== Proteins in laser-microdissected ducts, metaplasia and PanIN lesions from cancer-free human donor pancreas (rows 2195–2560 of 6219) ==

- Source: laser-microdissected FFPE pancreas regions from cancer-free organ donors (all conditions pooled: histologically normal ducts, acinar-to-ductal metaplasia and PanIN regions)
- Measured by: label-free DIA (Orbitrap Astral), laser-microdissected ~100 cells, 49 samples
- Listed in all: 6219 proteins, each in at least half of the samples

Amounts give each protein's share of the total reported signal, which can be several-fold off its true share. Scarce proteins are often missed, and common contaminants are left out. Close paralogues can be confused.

Parafibromin (CDC73): 61 ppm; Galactose-1-phosphate uridylyltransferase (GALT): 61 ppm; Calponin-2 (CNN2): 61 ppm; Pre-mRNA cleavage complex 2 protein Pcf11 (PCF11): 61 ppm; Protein disulfide-isomerase A2 (PDIA2): 61 ppm, seen in 41 of 49; Solute carrier family 67 member A1 (SLC67A1): 61 ppm; Vinexin (SORBS3): 61 ppm; 4-aminobutyrate aminotransferase, mitochondrial (ABAT): 61 ppm; Branched-chain-amino-acid aminotransferase, mitochondrial (BCAT2): 61 ppm; AKT-interacting protein (AKTIP): 61 ppm, seen in 44 of 49; Rab3 GTPase-activating protein non-catalytic subunit (RAB3GAP2): 61 ppm; Dehydrogenase/reductase SDR family member 1 (DHRS1): 61 ppm, seen in 46 of 49; Fibronectin (FN1): 61 ppm; Cullin-5 (CUL5): 61 ppm; 3-ketodihydrosphingosine reductase (KDSR): 61 ppm; La-related protein 1 (LARP1): 61 ppm; GPI-anchor transamidase (PIGK): 61 ppm; Extended synaptotagmin-2 (ESYT2): 60 ppm; Copper transport protein ATOX1 (ATOX1): 60 ppm, seen in 48 of 49; Nuclear pore complex protein Nup214 (NUP214): 60 ppm; Nuclear pore complex protein Nup133 (NUP133): 60 ppm; Coiled-coil domain-containing protein 12 (CCDC12): 60 ppm; Fatty-acid amide hydrolase 1 (FAAH): 60 ppm, seen in 47 of 49.
U6 snRNA-associated Sm-like protein LSm1 (LSM1): 60 ppm; Nuclear receptor coactivator 5 (NCOA5): 60 ppm; Sister chromatid cohesion protein PDS5 homolog A (PDS5A): 60 ppm; GTP-binding protein 4 (GTPBP4): 60 ppm; HCLS1-binding protein 3 (HS1BP3): 60 ppm; NADH dehydrogenase [ubiquinone] 1 alpha subcomplex subunit 11 (NDUFA11): 60 ppm; LIM domain-containing protein 1 (LIMD1): 60 ppm, seen in 48 of 49; E3 ubiquitin-protein ligase RNF213 (RNF213): 60 ppm; Trafficking protein particle complex subunit 1 (TRAPPC1): 60 ppm; Transmembrane protein 126A (TMEM126A): 60 ppm; Mammalian ependymin-related protein 1 (EPDR1): 60 ppm; Mitochondrial chaperone BCS1 (BCS1L): 60 ppm; UDP-glucuronosyltransferase 2A3 (UGT2A3): 60 ppm; 7SK snRNA methylphosphate capping enzyme (MEPCE): 60 ppm; Mastermind-like protein 1 (MAML1): 60 ppm, seen in 36 of 49; 1-acyl-sn-glycerol-3-phosphate acyltransferase epsilon (AGPAT5): 60 ppm; Beta-hexosaminidase subunit alpha (HEXA): 60 ppm; mRNA turnover protein 4 homolog (MRTO4): 60 ppm; UBX domain-containing protein 4 (UBXN4): 60 ppm; Kunitz-type protease inhibitor 1 (SPINT1): 60 ppm; Semaphorin-4B (SEMA4B): 60 ppm; Small integral membrane protein 20 (SMIM20): 60 ppm; ADP-ribosylation factor GTPase-activating protein 3 (ARFGAP3): 60 ppm.
DENN domain-containing protein 2D (DENND2D): 60 ppm, seen in 47 of 49; Ubiquitin-like protein 4A (UBL4A): 60 ppm; Glucose-6-phosphate exchanger SLC37A4 (SLC37A4): 59 ppm; Inositol-3-phosphate synthase 1 (ISYNA1): 59 ppm, seen in 45 of 49; ELMO domain-containing protein 2 (ELMOD2): 59 ppm; Beta-galactosidase (GLB1): 59 ppm; Importin-5 (IPO5): 59 ppm; Sphingosine-1-phosphate lyase 1 (SGPL1): 59 ppm; Epidermal growth factor receptor substrate 15-like 1 (EPS15L1): 59 ppm; EGF domain-specific O-linked N-acetylglucosamine transferase (EOGT): 59 ppm, seen in 43 of 49; MICOS complex subunit MIC25 (CHCHD6): 59 ppm; NADH dehydrogenase [ubiquinone] 1 alpha subcomplex subunit 7 (NDUFA7): 59 ppm, seen in 48 of 49; FERM, ARHGEF and pleckstrin domain-containing protein 1 (FARP1): 59 ppm; WD repeat-containing protein 36 (WDR36): 59 ppm; Dephospho-CoA kinase domain-containing protein (DCAKD): 59 ppm, seen in 46 of 49; DNA-directed RNA polymerases I, II, and III subunit RPABC4 (POLR2K): 59 ppm, seen in 47 of 49; Large ribosomal subunit protein mL37 (MRPL37): 59 ppm; Gamma-interferon-inducible protein 16 (IFI16): 59 ppm; Receptor-type tyrosine-protein phosphatase F (PTPRF): 59 ppm; SWI/SNF-related matrix-associated actin-dependent regulator of chromatin subfamily A member 2 (SMARCA2): 59 ppm; Tetraspanin-3 (TSPAN3): 59 ppm, seen in 47 of 49; DnaJ homolog subfamily A member 1 (DNAJA1): 59 ppm; Probable proline--tRNA ligase, mitochondrial (PARS2): 59 ppm.
Glutamate--cysteine ligase catalytic subunit (GCLC): 59 ppm; [Pyruvate dehydrogenase (acetyl-transferring)] kinase isozyme 4, mitochondrial (PDK4): 59 ppm, seen in 48 of 49; Arf-GAP with dual PH domain-containing protein 1 (ADAP1): 59 ppm, seen in 48 of 49; Migration and invasion enhancer 1 (MIEN1): 59 ppm, seen in 48 of 49; Protein Red (IK): 59 ppm; Probable rRNA-processing protein EBP2 (EBNA1BP2): 59 ppm; Geranylgeranyl transferase type-2 subunit alpha (RABGGTA): 59 ppm; Probable phospholipid-transporting ATPase IIA (ATP9A): 59 ppm; Guanine nucleotide exchange factor MSS4 (RABIF): 59 ppm; Alcohol dehydrogenase 1A (ADH1A): 59 ppm, seen in 29 of 49; CDKN2A-interacting protein (CDKN2AIP): 59 ppm; Zinc transporter SLC39A7 (SLC39A7): 59 ppm, seen in 47 of 49; Protein enabled homolog (ENAH): 59 ppm, seen in 47 of 49; SPATS2-like protein (SPATS2L): 58 ppm, seen in 48 of 49; Cleavage and polyadenylation specificity factor subunit 3 (CPSF3): 58 ppm; Microfibril-associated glycoprotein 4 (MFAP4): 58 ppm, seen in 45 of 49; Uncharacterized protein KIAA2013 (KIAA2013): 58 ppm, seen in 47 of 49; DNA mismatch repair protein Mlh1 (MLH1): 58 ppm, seen in 48 of 49; Polymerase delta-interacting protein 3 (POLDIP3): 58 ppm; Alcohol dehydrogenase 6 (ADH6): 58 ppm, seen in 38 of 49; Nicastrin (NCSTN): 58 ppm; Protein numb homolog (NUMB): 58 ppm, seen in 48 of 49; Soluble calcium-activated nucleotidase 1 (CANT1): 58 ppm.
GA-binding protein alpha chain (GABPA): 58 ppm; Ubiquitin-like protein 5 (UBL5): 58 ppm, seen in 47 of 49; Dynactin subunit 4 (DCTN4): 58 ppm; Vacuolar protein sorting-associated protein 26B (VPS26B): 58 ppm; Eukaryotic translation initiation factor 3 subunit K (EIF3K): 58 ppm; UDP-N-acetylhexosamine pyrophosphorylase (UAP1): 58 ppm; Large ribosomal subunit protein mL50 (MRPL50): 58 ppm; Dual specificity mitogen-activated protein kinase kinase 1 (MAP2K1): 58 ppm; Endoplasmic reticulum transmembrane helix translocase (ATP13A1): 58 ppm; RNA cytosine C(5)-methyltransferase NSUN2 (NSUN2): 58 ppm; Plasma membrane calcium-transporting ATPase 4 (ATP2B4): 58 ppm; Immunity-related GTPase family Q protein (IRGQ): 58 ppm; Sorbin and SH3 domain-containing protein 1 (SORBS1): 58 ppm; Actin-binding LIM protein 1 (ABLIM1): 58 ppm; RAB11-binding protein RELCH (RELCH): 58 ppm; Enhancer of mRNA-decapping protein 4 (EDC4): 58 ppm; Ribosome production factor 2 homolog (RPF2): 58 ppm; Ribonucleoprotein PTB-binding 1 (RAVER1): 57 ppm; Serine/threonine-protein phosphatase 5 (PPP5C): 57 ppm; Vesicle-associated membrane protein 3 (VAMP3): 57 ppm, seen in 48 of 49; Eukaryotic translation initiation factor 1A, Y-chromosomal (EIF1AY/EIF1AX): 57 ppm; Tandem C2 domains nuclear protein (TC2N): 57 ppm; Pyruvate dehydrogenase protein X component, mitochondrial (PDHX): 57 ppm.
Transforming growth factor-beta-induced protein ig-h3 (TGFBI): 57 ppm, seen in 45 of 49; Inositol monophosphatase 2 (IMPA2): 57 ppm; Cytochrome b (MT-CYB): 57 ppm, seen in 47 of 49; Presequence protease, mitochondrial (PITRM1): 57 ppm; Lipoamide acyltransferase component of branched-chain alpha-keto acid dehydrogenase complex, mitochondrial (DBT): 57 ppm; MANSC domain-containing protein 1 (MANSC1): 57 ppm, seen in 47 of 49; Bleomycin hydrolase (BLMH): 57 ppm, seen in 47 of 49; Thymidine kinase 2, mitochondrial (TK2): 57 ppm; Guanine nucleotide-binding protein G(q) subunit alpha (GNAQ): 57 ppm; Muscleblind-like protein 1 (MBNL1): 57 ppm; Chromatin-remodeling ATPase INO80 (INO80): 57 ppm, seen in 46 of 49; Zinc finger CCCH domain-containing protein 15 (ZC3H15): 57 ppm; STE20-like serine/threonine-protein kinase (SLK): 57 ppm; Serine/threonine-protein phosphatase PGAM5, mitochondrial (PGAM5): 57 ppm; Lysophospholipase-like protein 1 (LYPLAL1): 57 ppm; F-box only protein 22 (FBXO22): 57 ppm; Enolase-phosphatase E1 (ENOPH1): 57 ppm, seen in 48 of 49; Serine hydrolase BPHL (BPHL): 57 ppm; Unconventional myosin-Vb (MYO5B): 57 ppm; Opioid growth factor receptor (OGFR): 57 ppm; Focal adhesion kinase 1 (PTK2): 57 ppm; Epithelial splicing regulatory protein 2 (ESRP2): 57 ppm; DnaJ homolog subfamily A member 3, mitochondrial (DNAJA3): 57 ppm.
Cytochrome P450 4F11 (CYP4F11): 57 ppm; Signal transducer and activator of transcription 6 (STAT6): 57 ppm; Latent-transforming growth factor beta-binding protein 2 (LTBP2): 57 ppm, seen in 43 of 49; Alpha-mannosidase 2C1 (MAN2C1): 56 ppm; Telomerase protein component 1 (TEP1): 56 ppm; HLA class II histocompatibility antigen, DR alpha chain (HLA-DRA): 56 ppm, seen in 46 of 49; Sulfite oxidase, mitochondrial (SUOX): 56 ppm; Armadillo repeat-containing protein 10 (ARMC10): 56 ppm; Malonyl-CoA decarboxylase, mitochondrial (MLYCD): 56 ppm; Beta-1-syntrophin (SNTB1): 56 ppm, seen in 47 of 49; Glutathione S-transferase Mu 2 (GSTM2): 56 ppm, seen in 48 of 49; Cyclin-G-associated kinase (GAK): 56 ppm; Sulfotransferase 2B1 (SULT2B1): 56 ppm, seen in 36 of 49; Axin interactor, dorsalization-associated protein (AIDA): 56 ppm; Kelch repeat and BTB domain-containing protein 11 (KBTBD11): 56 ppm; Ras GTPase-activating protein-binding protein 2 (G3BP2): 56 ppm; Syntaxin-binding protein 1 (STXBP1): 56 ppm, seen in 45 of 49; Nuclear pore complex protein Nup98-Nup96 (NUP98): 56 ppm; NBAS subunit of NRZ tethering complex (NBAS): 56 ppm; 5'-nucleotidase domain-containing protein 1 (NT5DC1): 56 ppm; Transcription elongation factor SPT5 (SUPT5H): 56 ppm; Rho GTPase-activating protein 32 (ARHGAP32): 56 ppm, seen in 46 of 49; Claudin-3 (CLDN3): 56 ppm, seen in 37 of 49.
BEN domain-containing protein 7 (BEND7): 56 ppm; Protein transport protein Sec24D (SEC24D): 56 ppm; Rabankyrin-5 (ANKFY1): 56 ppm; Alpha-ketoglutarate-dependent dioxygenase alkB homolog 7, mitochondrial (ALKBH7): 56 ppm; Asparaginyl-tRNA synthetase (NARS2): 56 ppm; Glycolipid transfer protein (GLTP): 56 ppm; Laminin subunit beta-1 (LAMB1): 56 ppm, seen in 45 of 49; Glucosamine-6-phosphate deaminase 1 (GNPDA1): 56 ppm; Protein phosphatase inhibitor 2 (PPP1R2): 56 ppm; Thiol S-methyltransferase TMT1B (TMT1B): 56 ppm, seen in 48 of 49; E3 ubiquitin-protein ligase TRIM21 (TRIM21): 56 ppm, seen in 48 of 49; Heat shock-related 70 kDa protein 2 (HSPA2): 56 ppm; Arrestin-C (ARR3): 56 ppm; Ribosome quality control complex subunit NEMF (NEMF): 56 ppm; SAFB-like transcription modulator (SLTM): 56 ppm; ATP-dependent RNA helicase DDX18 (DDX18): 56 ppm; Neutral amino acid transporter B(0) (SLC1A5): 55 ppm, seen in 46 of 49; Beta-centractin (ACTR1B): 55 ppm; Prostamide/prostaglandin F synthase (PRXL2B): 55 ppm, seen in 48 of 49; Coiled-coil domain-containing protein 9 (CCDC9): 55 ppm; Collagen alpha-1(XIV) chain (COL14A1): 55 ppm, seen in 45 of 49; Single Ig IL-1-related receptor (SIGIRR): 55 ppm; Actin nucleation-promoting factor WASL (WASL): 55 ppm.
Golgi integral membrane protein 4 (GOLIM4): 55 ppm, seen in 45 of 49; Transthyretin (TTR): 55 ppm, seen in 44 of 49; Eukaryotic translation initiation factor 2A (EIF2A): 55 ppm; Exocyst complex component 2 (EXOC2): 55 ppm; Mitochondrial import inner membrane translocase subunit TIM16 (PAM16): 55 ppm, seen in 46 of 49; Polyunsaturated fatty acid 5-lipoxygenase (ALOX5): 55 ppm, seen in 44 of 49; Large ribosomal subunit protein mL43 (MRPL43): 55 ppm; E3 ubiquitin-protein ligase TRIM22 (TRIM22): 55 ppm; Iron-sulfur cluster assembly factor IBA57, mitochondrial (IBA57): 55 ppm; NADP-dependent malic enzyme (ME1): 55 ppm, seen in 48 of 49; Nucleolar protein 3 (NOL3): 55 ppm, seen in 48 of 49; Nuclear transcription factor Y subunit gamma (NFYC): 55 ppm; Alanyl-tRNA editing protein Aarsd1 (AARSD1): 55 ppm; Palladin (PALLD): 55 ppm; Aldehyde dehydrogenase family 3 member B1 (ALDH3B1): 55 ppm, seen in 47 of 49; Rho-associated protein kinase 1 (ROCK1): 55 ppm; Microtubule-actin cross-linking factor 1, isoforms 1/2/3/4/5 (MACF1): 55 ppm; Ferritin light chain (FTL): 55 ppm, seen in 48 of 49; Cytochrome P450 2C18 (CYP2C18): 55 ppm, seen in 46 of 49; Protein LRATD2 (LRATD2): 55 ppm; Prostaglandin F2 receptor negative regulator (PTGFRN): 55 ppm; Acetyl-coenzyme A synthetase, cytoplasmic (ACSS2): 55 ppm; Deoxyribonuclease-2-alpha (DNASE2): 55 ppm.
Gasdermin-B (GSDMB): 55 ppm, seen in 46 of 49; Integrator complex subunit 3 (INTS3): 55 ppm; Ephrin-B1 (EFNB1): 55 ppm; Ubiquitin carboxyl-terminal hydrolase isozyme L5 (UCHL5): 55 ppm; V-type proton ATPase subunit d 1 (ATP6V0D1): 55 ppm; U3 small nucleolar RNA-associated protein 18 homolog (UTP18): 54 ppm; Inositol-tetrakisphosphate 1-kinase (ITPK1): 54 ppm, seen in 46 of 49; Guanylate-binding protein 4 (GBP4): 54 ppm, seen in 48 of 49; Sorting nexin-4 (SNX4): 54 ppm; COP9 signalosome complex subunit 8 (COPS8): 54 ppm; TRIO and F-actin-binding protein (TRIOBP): 54 ppm; Sister chromatid cohesion protein PDS5 homolog B (PDS5B): 54 ppm; Zinc finger and SCAN domain-containing protein 18 (ZSCAN18): 54 ppm, seen in 45 of 49; Cytoplasmic protein NCK2 (NCK2): 54 ppm; Disks large homolog 3 (DLG3): 54 ppm; Transmembrane emp24 domain-containing protein 7 (TMED7): 54 ppm; Active breakpoint cluster region-related protein (ABR): 54 ppm; Arf-GAP domain and FG repeat-containing protein 2 (AGFG2): 54 ppm; Splicing regulatory glutamine/lysine-rich protein 1 (SREK1): 54 ppm; Syntaxin-binding protein 6 (STXBP6): 54 ppm, seen in 47 of 49; Alpha-ketoglutarate dehydrogenase component 4 (KGD4): 54 ppm; COP9 signalosome complex subunit 2 (COPS2): 54 ppm; Heat shock 70 kDa protein 4L (HSPA4L): 54 ppm, seen in 48 of 49.
Large ribosomal subunit protein mL46 (MRPL46): 54 ppm; Lysocardiolipin acyltransferase 1 (LCLAT1): 54 ppm; Nuclear pore glycoprotein p62 (NUP62): 54 ppm; Mitofusin-2 (MFN2): 54 ppm; Anion exchange protein 2 (SLC4A2): 54 ppm, seen in 48 of 49; Enoyl-CoA delta isomerase 2 (ECI2): 54 ppm; Insulin-like growth factor 2 mRNA-binding protein 2 (IGF2BP2): 54 ppm; Arpin (ARPIN): 54 ppm; Synaptosomal-associated protein 29 (SNAP29): 54 ppm; Tripartite motif-containing protein 2 (TRIM2): 54 ppm, seen in 47 of 49; Bridging integrator 3 (BIN3): 54 ppm; Phosphatidylinositol transfer protein beta isoform (PITPNB): 54 ppm; Envoplakin (EVPL): 53 ppm; Glutamate--cysteine ligase regulatory subunit (GCLM): 53 ppm, seen in 48 of 49; NudC domain-containing protein 2 (NUDCD2): 53 ppm, seen in 48 of 49; Caspase-7 (CASP7): 53 ppm; Paired amphipathic helix protein Sin3a (SIN3A): 53 ppm; Nuclear pore complex protein Nup153 (NUP153): 53 ppm; PC4 and SFRS1-interacting protein (PSIP1): 53 ppm, seen in 45 of 49; Gephyrin (GPHN): 53 ppm; Cyclin-K (CCNK): 53 ppm, seen in 48 of 49; ER membrane protein complex subunit 8 (EMC8): 53 ppm; Pyruvate carboxylase, mitochondrial (PC): 53 ppm.
Hydroxymethylglutaryl-CoA synthase, mitochondrial (HMGCS2): 53 ppm, seen in 37 of 49; FERM, ARHGEF and pleckstrin domain-containing protein 2 (FARP2): 53 ppm; Apolipoprotein D (APOD): 53 ppm; Caveolae-associated protein 1 (CAVIN1): 53 ppm, seen in 42 of 49; Exportin-4 (XPO4): 53 ppm; Na(+)/H(+) exchange regulatory cofactor NHE-RF3 (PDZK1): 53 ppm, seen in 40 of 49; Protein Shroom3 (SHROOM3): 53 ppm; TBC1 domain family member 19 (TBC1D19): 53 ppm, seen in 40 of 49; Dual specificity mitogen-activated protein kinase kinase 3 (MAP2K3): 53 ppm, seen in 48 of 49; CAP-Gly domain-containing linker protein 2 (CLIP2): 53 ppm; Secretory carrier-associated membrane protein 2 (SCAMP2): 53 ppm, seen in 47 of 49; Kinesin-like protein KIF26B (KIF26B): 52 ppm, seen in 45 of 49; Kallikrein-1 (KLK1): 52 ppm, seen in 40 of 49; Selenocysteine-specific elongation factor (EEFSEC): 52 ppm; Reticulophagy regulator 3 (RETREG3): 52 ppm; NADH dehydrogenase [ubiquinone] 1 beta subcomplex subunit 1 (NDUFB1): 52 ppm, seen in 48 of 49; Methylthioribose-1-phosphate isomerase (MRI1): 52 ppm; F-box/LRR-repeat protein 8 (FBXL8): 52 ppm, seen in 48 of 49; Exosome complex exonuclease RRP44 (DIS3): 52 ppm; RUN and FYVE domain-containing protein 2 (RUFY2): 52 ppm, seen in 46 of 49; Ubiquinone biosynthesis protein COQ9, mitochondrial (COQ9): 52 ppm; Pyruvate dehydrogenase phosphatase regulatory subunit, mitochondrial (PDPR): 52 ppm; Eukaryotic translation initiation factor 5B (EIF5B): 52 ppm.
Acyl-coenzyme A synthetase ACSM3, mitochondrial (ACSM3): 52 ppm; Adrenodoxin, mitochondrial (FDX1): 52 ppm; ORM1-like protein 1 (ORMDL1): 52 ppm, seen in 48 of 49; Transcription and mRNA export factor ENY2 (ENY2): 52 ppm, seen in 48 of 49; Myoferlin (MYOF): 52 ppm; GRIP1-associated protein 1 (GRIPAP1): 52 ppm; Large ribosomal subunit protein uL11m (MRPL11): 52 ppm; Protein GPR108 (GPR108): 52 ppm; Iron-sulfur cluster assembly 2 homolog, mitochondrial (ISCA2): 52 ppm; Queuine tRNA-ribosyltransferase catalytic subunit 1 (QTRT1): 52 ppm; Trafficking protein particle complex subunit 4 (TRAPPC4): 52 ppm; Brefeldin A-inhibited guanine nucleotide-exchange protein 1 (ARFGEF1): 52 ppm; SAP30-binding protein (SAP30BP): 52 ppm; WASH complex subunit 5 (WASHC5): 52 ppm; Protein farnesyltransferase/geranylgeranyltransferase type-1 subunit alpha (FNTA): 52 ppm; Centriolin (CNTRL): 52 ppm, seen in 42 of 49; Polymerase delta-interacting protein 2 (POLDIP2): 52 ppm; Patatin-like phospholipase domain-containing protein 6 (PNPLA6): 52 ppm; Insulin-like growth factor-binding protein 7 (IGFBP7): 52 ppm, seen in 44 of 49; Zinc finger protein 22 (ZNF22): 52 ppm, seen in 46 of 49; Oligoribonuclease, mitochondrial (REXO2): 52 ppm, seen in 44 of 49; RalBP1-associated Eps domain-containing protein 2 (REPS2): 51 ppm; Hepatocyte growth factor-regulated tyrosine kinase substrate (HGS): 51 ppm.
Isocitrate dehydrogenase [NAD] subunit beta, mitochondrial (IDH3B): 51 ppm; SH2 domain-containing protein 4A (SH2D4A): 51 ppm; Small ribosomal subunit protein mS23 (MRPS23): 51 ppm; Decreased expression in renal and prostate cancer protein (DERPC): 51 ppm; Biglycan (BGN): 51 ppm, seen in 42 of 49; AP-1 complex subunit sigma-3 (AP1S3): 51 ppm, seen in 48 of 49; Antigen peptide transporter 2 (TAP2): 51 ppm; Large ribosomal subunit protein mL64 (GADD45GIP1): 51 ppm; Isopentenyl-diphosphate Delta-isomerase 1 (IDI1): 51 ppm; ERI1 exoribonuclease 3 (ERI3): 51 ppm; Adenylyltransferase and sulfurtransferase MOCS3 (MOCS3): 51 ppm, seen in 48 of 49; Catenin alpha-2 (CTNNA2): 51 ppm, seen in 38 of 49; Immunoglobulin kappa variable 3-20 (IGKV3-20): 51 ppm, seen in 46 of 49; Phospholipase B-like 1 (PLBD1): 51 ppm, seen in 48 of 49; Threonine--tRNA ligase, mitochondrial (TARS2): 51 ppm; CGG triplet repeat-binding protein 1 (CGGBP1): 51 ppm; Ribosomal protein S6 kinase alpha-1 (RPS6KA1): 51 ppm; Rho guanine nucleotide exchange factor 12 (ARHGEF12): 51 ppm; Pre-mRNA-splicing factor 38B (PRPF38B): 51 ppm; PIH1 domain-containing protein 1 (PIH1D1): 51 ppm, seen in 45 of 49; Septin-10 (SEPTIN10): 51 ppm; Bifunctional polynucleotide phosphatase/kinase (PNKP): 51 ppm; Complement C4-A (C4A): 51 ppm.
Signal recognition particle subunit SRP72 (SRP72): 51 ppm; Exocyst complex component 1 (EXOC1): 51 ppm; NPC intracellular cholesterol transporter 2 (NPC2): 51 ppm; Nuclear cap-binding protein subunit 1 (NCBP1): 51 ppm; Rho-related GTP-binding protein RhoB (RHOB): 51 ppm, seen in 48 of 49; Stromal membrane-associated protein 2 (SMAP2): 51 ppm; Metaxin-2 (MTX2): 51 ppm; F-box-like/WD repeat-containing protein TBL1XR1 (TBL1XR1): 51 ppm; Leucine-rich repeat and calponin homology domain-containing protein 4 (LRCH4): 51 ppm; Y-box-binding protein 3 (YBX3): 51 ppm; Serine hydrolase RBBP9 (RBBP9): 51 ppm; Mitochondrial glutamate carrier 1 (SLC25A22): 50 ppm; Large ribosomal subunit protein uL15m (MRPL15): 50 ppm; Surfeit locus protein 1 (SURF1): 50 ppm; Pleiotropic regulator 1 (PLRG1): 50 ppm; Small ribosomal subunit protein mS31 (MRPS31): 50 ppm; SWI/SNF-related matrix-associated actin-dependent regulator of chromatin subfamily E member 1 (SMARCE1): 50 ppm; Rho guanine nucleotide exchange factor 7 (ARHGEF7): 50 ppm; E3 ubiquitin-protein ligase HERC2 (HERC2): 50 ppm, seen in 45 of 49; Thyroid receptor-interacting protein 11 (TRIP11): 50 ppm; SUN domain-containing protein 1 (SUN1): 50 ppm; STAM-binding protein (STAMBP): 50 ppm; Conserved oligomeric Golgi complex subunit 5 (COG5): 50 ppm.
Ceramide transfer protein (CERT1): 50 ppm; Nuclear factor 1 A-type (NFIA): 50 ppm; Symplekin (SYMPK): 50 ppm; Spondin-1 (SPON1): 50 ppm, seen in 44 of 49; Tetratricopeptide repeat protein 1 (TTC1): 50 ppm; Protein LZIC (LZIC): 50 ppm; von Willebrand factor A domain-containing protein 2 (VWA2): 50 ppm; Myotubularin (MTM1): 50 ppm; Exosome complex component RRP4 (EXOSC2): 50 ppm; GPALPP motifs-containing protein 1 (GPALPP1): 50 ppm; Citramalyl-CoA lyase, mitochondrial (CLYBL): 50 ppm; Cleavage and polyadenylation specificity factor subunit 2 (CPSF2): 50 ppm; E3 ubiquitin-protein ligase NEDD4-like (NEDD4L): 50 ppm; Intraflagellar transport protein 25 homolog (IFT25): 50 ppm; DEP domain-containing mTOR-interacting protein (DEPTOR): 50 ppm, seen in 48 of 49; Cysteine--tRNA ligase, cytoplasmic (CARS1): 50 ppm; Complement factor B (CFB): 50 ppm, seen in 47 of 49; Arginase-1 (ARG1): 50 ppm, seen in 39 of 49; Pre-mRNA-splicing factor SYF1 (XAB2): 50 ppm; Serine/threonine-protein kinase/endoribonuclease IRE2 (ERN2): 50 ppm, seen in 48 of 49; WW domain-binding protein 2 (WBP2): 50 ppm.